**UMP-CMP kinase (LOC101243930) in Solanum lycopersicum**

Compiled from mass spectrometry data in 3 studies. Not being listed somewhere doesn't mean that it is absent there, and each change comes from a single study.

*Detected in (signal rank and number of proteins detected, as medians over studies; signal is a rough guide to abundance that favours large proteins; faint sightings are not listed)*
stamen	rank 420 of 2100 (1 study)
leaf	rank 1100 of 2100 (1 study)

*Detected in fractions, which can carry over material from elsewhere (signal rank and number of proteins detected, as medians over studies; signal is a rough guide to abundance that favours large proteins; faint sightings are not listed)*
phloem exudate	rank 420 of 1900 (1 study)